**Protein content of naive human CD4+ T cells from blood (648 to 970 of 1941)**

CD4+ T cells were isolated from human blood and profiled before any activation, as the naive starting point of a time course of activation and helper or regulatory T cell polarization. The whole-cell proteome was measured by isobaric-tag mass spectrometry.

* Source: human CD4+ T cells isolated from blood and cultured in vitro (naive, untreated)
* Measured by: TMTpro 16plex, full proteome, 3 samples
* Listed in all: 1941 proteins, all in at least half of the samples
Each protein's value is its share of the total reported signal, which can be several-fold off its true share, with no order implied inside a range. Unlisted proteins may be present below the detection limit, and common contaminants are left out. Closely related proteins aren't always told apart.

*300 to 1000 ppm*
* ALDH18A1
* AP1B1
* APMAP
* ARF3
* CAPN1
* CD5
* CHMP4B
* CYRIB
* DNAJC8
* DOCK2
* EEF1B2
* EEF1D
* EIF3E
* EIF3I
* ERP29
* G3BP1
* GDI1
* GNAS
* HINT1
* HNRNPH3
* KIF2A
* LAMP1
* MX1
* NME1
* NSFL1C
* PCNP
* PDHB
* PSMD4
* PSPC1
* RAB10
* RAB14
* RAB7A
* RARS1
* RPL19
* RPL37A
* RPS15
* RPS29
* SF1
* SMARCC2
* SNRPA1
* SNRPB2
* SNU13
* SOD2
* SPCS2
* SRI
* SRSF7
* STK10
* STK24
* STK26
* SUMO1
* TAPBP
* TFRC
* THUMPD1
* THYN1
* TMA7
* TMEM109
* TNPO1
* UQCRB

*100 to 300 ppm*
* ABCE1
* ACAA2
* ACADM
* ACOT7
* ACTR1A
* AIFM1
* AIMP1
* AIMP2
* AKR1A1
* ANKRD44
* ANP32B
* AP2M1
* ARHGEF1
* ARPC5
* ASNS
* ATP1B3
* ATP5IF1
* ATXN2L
* B2M
* BAZ1B
* BTF3
* BZW1
* CAPRIN1
* CBFB
* CBR1
* CCAR1
* CD247
* CD3E
* CD44
* CD47
* CDK1
* CDK2
* CELF1
* CHCHD3
* CIAO1
* CIRBP
* CKAP5
* CLIC1
* CLTA
* CNDP2
* CPOX
* CRIP1
* CSK
* CSNK2B
* CYC1
* CYCS
* DDOST
* DDX18
* DDX24
* DDX42
* DDX6
* DKC1
* DLAT
* DLST
* DNAJA1
* DNAJB1
* DNAJC7
* DOCK10
* DOCK8
* DPP3
* DPYSL2
* DSTN
* EFHD2
* EIF2S1
* EIF2S2
* EIF3B
* EIF3D
* EIF3F
* EIF3G
* EIF3H
* EIF3K
* EIF4E
* ELMO1
* EMD
* ENO3
* ERLIN1
* ERP44
* ESD
* ETHE1
* FABP5
* FERMT3
* FKBP3
* FKBP4
* FKBP8
* FMNL1
* FSCN1
* FXR1
* GFM1
* GIMAP1
* GLS
* GRK2
* GSS
* GSTK1
* GSTO1
* GSTP1
* GTF2I
* HDLBP
* HK2
* HMGN1
* HNRNPLL
* HSD17B4
* ICAM3
* IDH1
* IKZF1
* ILF2
* INPP5D
* KPNA2
* LONP1
* LRRC59
* LRRFIP1
* LSM14A
* LUC7L
* LUC7L3
* LYPLA2
* MAGOH
* MAP2K2
* MAP4
* MAPK1
* METAP2
* MOB3A
* MSH6
* MTREX
* NANS
* NAP1L1
* NARS1
* NAT10
* NCAPD2
* NDUFS1
* NDUFS7
* NDUFV1
* NFKB1
* NFKB2
* NSUN2
* NUDT5
* NUTF2
* NXF1
* OGDH
* OXCT1
* PAK2
* PDCD4
* PDCD5
* PDHA1
* PDS5A
* PEBP1
* PFDN5
* PFDN6
* PGAM5
* PGM2
* PHF5A
* PIP4K2A
* PML
* PMPCB
* PNN
* PNP
* POLR2B
* PPID
* PPIL1
* PPP1CA
* PPP1CC
* PPP1R18
* PPP5C
* PPP6C
* PRDX5
* PRMT1
* PRPF40A
* PRPF6
* PRPS2
* PRPSAP2
* PSAT1
* PSMB10
* PSMB2
* PSMB4
* PSMD6
* PSMD7
* PUF60
* PURA
* RAB27A
* RAB35
* RAB5C
* RANBP2
* RAP1BL
* RASAL3
* RBBP4
* RBBP7
* RBM3
* RBM39
* RCC1
* RFC2
* RHOC
* RPL36
* RPL36AL
* RPL38
* RPL9
* RPS25
* RPS26
* RRBP1
* RRM2
* RRP12
* RRP9
* RSU1
* SART1
* SDHB
* SEC23B
* SEC31A
* SEC61A1
* SEPTIN1
* SF3A2
* SF3A3
* SH3KBP1
* SKP1
* SLC3A2
* SLTM
* SMAP
* SMARCC1
* SNRPB
* SNRPD3
* SP100
* SPTBN4
* SRM
* SRP54
* SRP68
* SRPRA
* SRSF10
* SRSF5
* STAT3
* STAT5B
* STRAP
* SUCLG1
* SUGT1
* TAF15
* TAP1
* TBCB
* TECR
* TES
* TMED10
* TMX1
* TNFAIP8
* TOMM70
* TPP2
* TPT1
* TRAF3IP3
* TSN
* TXLNA
* TXN
* TXNDC5
* TXNL1
* U2AF1
* UBAP2L
* UBE2I
* UBE2L3
* UBE2M
* UBE2V2
* UMPS
* UQCRFS1
* USO1
* USP14
* USP5
* USP7
* UTP14A
* VASP
* VPS35
* VRK1
* WAS
* WDR87
* XPO1